# Hordeum vulgare A0A287RGN1 (Uncharacterized protein)

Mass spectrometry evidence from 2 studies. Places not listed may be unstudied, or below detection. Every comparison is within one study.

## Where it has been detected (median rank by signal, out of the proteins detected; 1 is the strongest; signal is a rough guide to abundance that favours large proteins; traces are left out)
  shoot | no. 480 of 1800 (1 study)
  root | no. 790 of 1900 (1 study)
  root tip | no. 2500 of 3900 (1 study)

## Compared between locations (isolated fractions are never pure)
  shoot vs root, untreated, in Hordeum vulgare: 2.4x higher (n=3)